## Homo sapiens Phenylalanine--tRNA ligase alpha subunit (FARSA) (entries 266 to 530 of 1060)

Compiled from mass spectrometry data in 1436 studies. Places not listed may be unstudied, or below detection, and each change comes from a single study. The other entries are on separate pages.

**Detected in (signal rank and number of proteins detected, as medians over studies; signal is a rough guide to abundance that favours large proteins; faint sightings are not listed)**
  bronchial epithelial cells (Homo sapiens with Severe acute respiratory syndrome-related coronavirus) — rank 940 of 5400 (1 study)
  Ishikawa cells — rank 940 of 5400 (2 studies, 810 to 1100)
  PEER cells — rank 740 of 3400 (1 study)
  SUIT-2.028 cells — rank 530 of 1700 (1 study)
  WM239A cells — rank 1100 of 7200 (1 study)
  H1792 cells — rank 690 of 2900 (1 study)
  BEAS-2B cells — rank 640 of 2500 (3 studies, 510 to 1300)
  HT-1080 cells — rank 910 of 5000 (5 studies, 600 to 1000)
  Huh7 cells — rank 1100 of 7000 (12 studies, middle half 880 to 1600)
  HCC38 cells — rank 400 of 960 (1 study)
  mammary xenograft tumor (Homo sapiens with Mus musculus) — rank 1200 of 8100 (1 study)
  Hs 578T cells — rank 970 of 5600 (2 studies, 940 to 1000)
  umbilical vein endothelial cells — rank 950 of 5400 (5 studies, 710 to 1300)
  germinal vesicle oocytes — rank 1000 of 6000 (1 study)
  cholangiocytes — rank 1100 of 7500 (1 study)
  cardiac endothelial cells — rank 1200 of 8400 (1 study)
  2-cell embryo — rank 1000 of 6100 (1 study)
  iPSC-derived cardiac cells — rank 1100 of 6800 (1 study)
  colon organoids — rank 750 of 3300 (3 studies, 700 to 980)
  blood — rank 760 of 3400 (1 study)
  dorsolateral prefrontal cortex — rank 700 of 2800 (1 study)
  midbrain organoids — rank 870 of 4400 (2 studies, 850 to 880)
  ovarian tumor — rank 1100 of 7300 (3 studies, 1000 to 1300)
  pancreatic cancer cells — rank 1000 of 6300 (3 studies, 420 to 2400)
  293T cells (Homo sapiens with Severe acute respiratory syndrome coronavirus 2) — rank 1100 of 7600 (1 study)
  colon goblet cells — rank 1100 of 6800 (1 study)
  293T cells — rank 970 of 5400 (2 studies, 760 to 1200)
  adipocytes — rank 810 of 3700 (2 studies, 650 to 980)
  NUGC cells — rank 630 of 2200 (1 study)
  gastric cancer cell lines — rank 1200 of 7500 (1 study)
  H9 embryonic stem cells — rank 900 of 4600 (1 study)
  temporal lobe — rank 820 of 3800 (1 study)
  colorectal cancer organoids — rank 910 of 4600 (4 studies, 650 to 1500)
  induced pluripotent stem cells — rank 1100 of 7000 (20 studies, middle half 740 to 1300)
  neurons — rank 1000 of 5800 (1 study)
  medulla oblongata — rank 730 of 2900 (1 study)
  HEK293T cells (Homo sapiens with Severe acute respiratory syndrome coronavirus 2) — rank 980 of 5200 (1 study)
  low-grade serous ovarian cancer cells — rank 790 of 3400 (1 study)
  Huh-7 Lunet cells — rank 700 of 2700 (1 study)
  hippocampus — rank 870 of 4100 (4 studies, 460 to 1100)
  naive B cells — rank 780 of 3300 (2 studies, 460 to 1100)
  Caco-2 cells — rank 920 of 4500 (7 studies, 320 to 1100)
  bronchial epithelial cells (Homo sapiens with Severe acute respiratory syndrome coronavirus 2) — rank 1000 of 5400 (1 study)
  HEK293A cells — rank 900 of 4400 (1 study)
  skeletal muscle myotubes — rank 800 of 3400 (2 studies, 560 to 1000)
  HPNE cells — rank 960 of 4900 (1 study)
  cerebellum — rank 840 of 3700 (4 studies, 530 to 1300)
  colon cancer cells — rank 1100 of 6100 (1 study)
  liver endothelial cells — rank 1300 of 8400 (1 study)
  THP-1 cells (Homo sapiens with Semliki Forest virus) — rank 970 of 4900 (1 study)
  endothelial colony forming cells — rank 1300 of 8300 (1 study)
  peripheral blood leukemia cells — rank 1000 of 5600 (3 studies, 1000 to 1100)
  prostate cancer organoids — rank 1200 of 7100 (1 study)
  A375R cells — rank 1000 of 5600 (1 study)
  bone marrow mesenchymal stem cells — rank 880 of 4000 (3 studies, 860 to 1000)
  MOLT-16 cells — rank 810 of 3400 (1 study)
  HT-29 cells — rank 1200 of 7100 (6 studies, 1000 to 2100)
  keratinocytes — rank 890 of 4100 (6 studies, 360 to 1100)
  peripheral blood AML blasts — rank 1000 of 5500 (1 study)
  CCRF-CEM cells — rank 840 of 3600 (1 study)
  HFF-1 cells — rank 960 of 4700 (4 studies, 760 to 1400)
  Calu-3 cells — rank 1200 of 7400 (2 studies, 950 to 1500)
  HMEC-1 cells — rank 810 of 3300 (1 study)
  RMG-1 cells — rank 710 of 2500 (1 study)
  HPB-ALL cells — rank 800 of 3200 (1 study)
  Hep3B2.1-7 cells — rank 1100 of 6600 (1 study)
  AMO-1 cells — rank 880 of 3900 (2 studies, 840 to 930)
  H292 cells — rank 580 of 1700 (1 study)
  LPS141 cells — rank 1100 of 6600 (1 study)
  THP-1 cells — rank 940 of 4400 (19 studies, middle half 690 to 990)
  HFE cells — rank 580 of 1700 (1 study)
  SW480 cells — rank 1100 of 6500 (9 studies, middle half 930 to 1600)
  OE19 cells — rank 810 of 3200 (1 study)
  blood outgrowth endothelial cells — rank 1300 of 8300 (1 study)
  iPSC-derived retinal pigment epithelium — rank 1200 of 7600 (1 study)
  stratum corneum — rank 840 of 3500 (1 study)
  kidney tubular epithelial cells — rank 1400 of 9200 (1 study)
  HUVEC — rank 1100 of 6000 (7 studies, 660 to 1600)
  myospheres — rank 710 of 2500 (1 study)
  AsPC-1 cells — rank 900 of 4000 (3 studies, 610 to 2100)
  glioblastoma cells — rank 1000 of 5000 (6 studies, 620 to 1500)
  OKF6/TERT1 cells — rank 920 of 4100 (1 study)
  internal thoracic artery endothelial cells — rank 780 of 3000 (1 study)
  SUP-T1 cells — rank 740 of 2700 (2 studies, 700 to 790)
  SCC-25 cells — rank 820 of 3300 (1 study)
  breast cell lines — rank 700 of 2300 (1 study)
  EA.hy926 cells — rank 1300 of 7900 (2 studies, 880 to 1700)
  colorectal tumor — rank 920 of 4000 (5 studies, 780 to 1700)
  liver metastasis — rank 1200 of 7000 (1 study)
  liver sinusoidal endothelial cells — rank 1200 of 6800 (1 study)
  intestinal organoid monolayers (Homo sapiens with microbial community) — rank 1200 of 6300 (1 study)
  DKFZ-BT66 cells — rank 1100 of 5700 (1 study)
  PL45 cells — rank 720 of 2500 (1 study)
  THP-1 macrophages (Homo sapiens with Vaccinia virus) — rank 1200 of 7200 (1 study)
  92-1 cells — rank 790 of 2900 (1 study)
  activated CD4+ T cells — rank 850 of 3400 (1 study)
  skin dermal-epidermal junction — rank 440 of 920 (1 study)
  iPSC-derived midbrain dopaminergic neurons — rank 1200 of 6800 (2 studies, 1000 to 1400)
  LGG275 astrocytoma cells — rank 1100 of 5300 (1 study)
  A1847 cells — rank 970 of 4400 (1 study)
  pericytes (Homo sapiens with Human immunodeficiency virus 1 with Severe acute respiratory syndrome coronavirus 2) — rank 1200 of 6500 (1 study)
  iPSC-derived endothelial cells — rank 1200 of 6700 (1 study)
  giant cell tumor of bone cells — rank 1200 of 7000 (1 study)
  dental pulp stem cells — rank 970 of 4400 (1 study)
  HUVEC-CS cells — rank 1100 of 5900 (1 study)
  synovial fibroblasts — rank 1100 of 6000 (1 study)
  CD8+ T cells — rank 760 of 2600 (3 studies, 430 to 1300)
  ovarian clear cell carcinoma cells — rank 1200 of 6100 (1 study)
  duodenum — rank 540 of 1300 (2 studies, 460 to 620)
  HFF-1 cells (Homo sapiens with Human betaherpesvirus 5) — rank 1100 of 5100 (1 study)
  cancer cell lines — rank 1200 of 6900 (2 studies, 760 to 1700)
  HEL cells — rank 1100 of 5500 (1 study)
  THP-1 macrophages — rank 1000 of 4800 (9 studies, middle half 1000 to 1100)
  teratoma — rank 870 of 3400 (1 study)
  H226 cells — rank 840 of 3100 (1 study)
  trophectoderm stem cells — rank 820 of 3000 (1 study)
  HaCaT cells — rank 720 of 2300 (10 studies, middle half 610 to 810)
  patient-derived glioblastoma cells — rank 960 of 4100 (1 study)
  LOUCY cells — rank 900 of 3600 (1 study)
  striatum — rank 430 of 840 (1 study)
  AML cells — rank 1100 of 5800 (4 studies, 780 to 1900)
  Burkitt lymphoma tumor — rank 1100 of 4900 (1 study)
  melanoma tumor — rank 790 of 2700 (1 study)
  bronchial epithelial cells — rank 920 of 3700 (3 studies, 710 to 1300)
  cortical plate — rank 770 of 2600 (1 study)
  H1975 cells — rank 830 of 3000 (1 study)
  UM-UC-3 cells — rank 980 of 4100 (2 studies, 940 to 1000)
  BT40 cells — rank 1000 of 4600 (1 study)
  SW1710 cells — rank 770 of 2500 (1 study)
  colon — rank 1000 of 4300 (9 studies, middle half 900 to 1500)
  articular chondrocytes — rank 1300 of 7200 (1 study)
  right ventricle myocardium — rank 790 of 2600 (1 study)
  lung microvascular endothelial cells — rank 1000 of 4600 (1 study)
  P12-ICHIKAWA cells — rank 890 of 3300 (1 study)
  dermal lymphatic endothelial cells — rank 1000 of 4600 (1 study)
  PL-21 cells — rank 1200 of 5700 (1 study)
  lung tumor — rank 1100 of 4700 (5 studies, 810 to 1900)
  GP2d cells — rank 1200 of 6200 (1 study)
  colon mucosa — rank 940 of 3700 (4 studies, 780 to 1100)
  PANC-1 and stellate cell co-culture — rank 720 of 2200 (1 study)
  soleus muscle — rank 1100 of 4700 (2 studies, 900 to 1200)
  double-positive cells — rank 1200 of 5800 (1 study)
  epithelial cells — rank 830 of 2900 (1 study)
  Hs68 cells — rank 530 of 1200 (1 study)
  bladder cancer cell lines — rank 1100 of 4900 (1 study)
  Patu-T cells — rank 820 of 2800 (1 study)
  tumor — rank 1200 of 6200 (1 study)
  endometrium — rank 980 of 4000 (1 study)
  T cells — rank 950 of 3700 (7 studies, 450 to 1600)
  ACH-3P cells — rank 790 of 2600 (1 study)
  SH-SY5Y cells — rank 1300 of 7100 (15 studies, middle half 900 to 2000)
  bone marrow mesenchymal progenitor cells — rank 920 of 3500 (1 study)
  frontal cortex — rank 930 of 3500 (6 studies, 510 to 1600)
  NBL-S cells — rank 980 of 3900 (1 study)
  SNU-C5 cells (Homo sapiens with Escherichia coli) — rank 1500 of 9100 (1 study)
  subplate — rank 450 of 830 (1 study)
  adrenal medulla — rank 770 of 2400 (1 study)
  stem cell-derived cardiomyocyte aggregates — rank 990 of 4000 (1 study)
  LN-18 cells — rank 750 of 2300 (1 study)
  RH36 cells — rank 1000 of 4300 (1 study)
  NCM460 cells — rank 580 of 1300 (1 study)
  epidermis of skin equivalent — rank 960 of 3700 (1 study)
  HPAF-II cells — rank 820 of 2700 (3 studies, 560 to 880)
  THP-1 cells (Homo sapiens with Mycobacterium marinum) — rank 880 of 3100 (1 study)
  BeWo b30 cells — rank 1000 of 4000 (1 study)
  spleen — rank 900 of 3200 (1 study)
  HD-MB03 cells — rank 1000 of 4300 (2 studies, 910 to 1200)
  hepatic stellate cells — rank 1300 of 6400 (1 study)
  CHME3 cells — rank 980 of 3800 (1 study)
  myoblasts — rank 820 of 2700 (2 studies, 730 to 910)
  epidermal keratinocytes — rank 810 of 2600 (2 studies, 650 to 970)
  brain microvascular endothelial cells — rank 1100 of 4900 (5 studies, 930 to 1400)
  cancer-associated fibroblasts — rank 1300 of 6700 (2 studies, 1200 to 1500)
  lentoid bodies — rank 1500 of 8700 (1 study)
  ventricular zone — rank 810 of 2600 (1 study)
  SCC61 cells — rank 920 of 3300 (1 study)
  induced regulatory T cells — rank 950 of 3500 (1 study)
  AGS cells — rank 1200 of 5300 (3 studies, 1100 to 1500)
  NALM-6 cells — rank 1500 of 8100 (1 study)
  H1688 cells — rank 750 of 2200 (1 study)
  pancreatic duct-like organoids — rank 1200 of 5200 (2 studies, 950 to 1400)
  HCC1937 cells — rank 1000 of 4100 (1 study)
  cerebral organoids — rank 1200 of 5400 (9 studies, middle half 830 to 1400)
  NUGC-4 cells — rank 780 of 2300 (1 study)
  A431/CCKBR cells — rank 960 of 3500 (1 study)
  patient-derived tumoroids — rank 1300 of 6600 (1 study)
  dorsal subventricular zone — rank 450 of 770 (1 study)
  low-grade serous ovarian carcinoma cell lines — rank 1200 of 5500 (1 study)
  MKN cells — rank 770 of 2200 (1 study)
  OCI-AML3 cells — rank 1100 of 4300 (3 studies, 830 to 1400)
  sperm — rank 940 of 3300 (8 studies, middle half 870 to 1100)
  pericytes (Homo sapiens with Severe acute respiratory syndrome coronavirus 2) — rank 1300 of 6500 (1 study)
  meibomian gland carcinoma cells — rank 1000 of 3800 (1 study)
  GSC456 glioblastoma stem cells — rank 1400 of 7000 (1 study)
  U2OS cells — rank 1200 of 5200 (18 studies, middle half 810 to 1800)
  parietal cortex — rank 1000 of 3700 (1 study)
  BT-474 cells — rank 1300 of 5800 (4 studies, 750 to 1800)
  IMR-90 cells — rank 1400 of 7500 (1 study)
  SQ20B cells — rank 940 of 3200 (1 study)
  tonsil — rank 990 of 3600 (2 studies, 880 to 1100)
  143B cells — rank 1100 of 4500 (1 study)
  CD4+ T cells — rank 1200 of 5200 (4 studies, 770 to 2400)
  occipital cortex — rank 1000 of 3800 (1 study)
  iPSC-derived cardiomyocytes — rank 1100 of 4600 (8 studies, middle half 1100 to 1300)
  skin-derived mast cells — rank 1100 of 4100 (1 study)
  SNU-C5 cells — rank 1500 of 8000 (1 study)
  pluripotent stem cell-derived neurons — rank 1100 of 4100 (1 study)
  iPS cells — rank 1000 of 3800 (4 studies, 900 to 1300)
  prefrontal cortex — rank 680 of 1600 (3 studies, 470 to 880)
  conventional CD4+ T cells — rank 920 of 3000 (1 study)
  oral squamous cell carcinoma tissue — rank 690 of 1700 (1 study)
  Huh7 xenograft tumor (Homo sapiens with Mus musculus) — rank 1100 of 4400 (1 study)
  embryonic stem cells — rank 1400 of 7100 (6 studies, 1000 to 2000)
  MFM223 and MDA-MB-231 cells — rank 1400 of 6900 (1 study)
  adipose-derived stem cells — rank 930 of 3100 (1 study)
  iPSC-derived dopaminergic neurons — rank 1600 of 8800 (1 study)
  cartilage chondrocytes — rank 930 of 3100 (1 study)
  ovarian carcinoma — rank 1100 of 4400 (1 study)
  mesangial cells — rank 1400 of 6800 (1 study)
  iPSC-derived cardiomyocyte differentiation culture — rank 1100 of 4400 (1 study)
  MDA-MB-468 cells — rank 1300 of 5600 (5 studies, 1100 to 2000)
  LNCaP-abl cells — rank 730 of 1900 (1 study)
  C3A cells — rank 1000 of 3400 (1 study)
  WI-38 cells — rank 860 of 2500 (1 study)
  ERα-CALUX cells — rank 1200 of 4700 (1 study)
  QBI-293 cells — rank 1400 of 7000 (1 study)
  induced neurons — rank 1300 of 5900 (5 studies, 740 to 2500)
  NCI-H1975 cells — rank 1300 of 5500 (2 studies, 720 to 1800)
  MCF-7 cells — rank 1200 of 4600 (33 studies, middle half 920 to 1300)
  telencephalic organoids — rank 1300 of 5900 (1 study)
  2102Ep cells — rank 970 of 3200 (1 study)
  carotid atherosclerotic plaque — rank 1100 of 4400 (1 study)
  MDA-MB-436 cells — rank 700 of 1600 (1 study)
  SW1990 cells — rank 1400 of 7000 (1 study)
  A549-hACE2 cells — rank 1400 of 6700 (1 study)
  pheochromocytoma cells — rank 1000 of 3600 (1 study)
  NCI-H1650 cells — rank 1000 of 3300 (1 study)
  A549-hACE2 cells (Homo sapiens with Severe acute respiratory syndrome coronavirus 2) — rank 1400 of 6700 (1 study)
  U1 cells (Homo sapiens with Human immunodeficiency virus 1) — rank 1400 of 6400 (1 study)
  ARPE-19 cells — rank 1400 of 6600 (2 studies, 1400 to 1500)
  skin fibroblasts — rank 1100 of 4100 (9 studies, middle half 920 to 1300)
  ECRF24 cells — rank 1000 of 3300 (1 study)
  thyroid gland — rank 1100 of 4000 (3 studies, 690 to 1300)
  AML blasts — rank 1300 of 5800 (2 studies, 1100 to 1600)
  jejunal mucosa — rank 1400 of 6400 (1 study)
  thymus — rank 970 of 3100 (1 study)
  OVCAR-8 cells — rank 1400 of 6000 (3 studies, 1000 to 1400)
  breast tumor — rank 1100 of 3700 (8 studies, middle half 920 to 1900)
  esophagus — rank 920 of 2800 (6 studies, 460 to 1800)
  CD3+ T cells — rank 980 of 3100 (1 study)
  olfactory neuroepithelial cells — rank 950 of 2900 (1 study)
  epidermis — rank 800 of 2100 (4 studies, 370 to 1400)
  retina — rank 1100 of 4100 (2 studies)
  testis — rank 1100 of 3900 (2 studies, 820 to 1400)
  MKN45 cells — rank 880 of 2400 (1 study)
  KARPAS-45 cells — rank 1000 of 3400 (1 study)
  fibroblasts (Homo sapiens with Human betaherpesvirus 5) — rank 1500 of 6900 (1 study)
  cardiac organoids — rank 1300 of 5200 (2 studies, 1200 to 1400)
  1BR3-hTERT cells — rank 1500 of 7400 (1 study)
  MCF7 and T47D cells — rank 1500 of 7400 (1 study)
  fibroblasts — rank 1500 of 6800 (5 studies, 1400 to 2400)
  Hs 766T cells — rank 880 of 2400 (2 studies, 780 to 970)
  glomeruli — rank 1000 of 3400 (2 studies, 360 to 1700)
  RPE1 cells — rank 990 of 3000 (5 studies, 550 to 1000)
  frontal lobe — rank 980 of 3000 (1 study)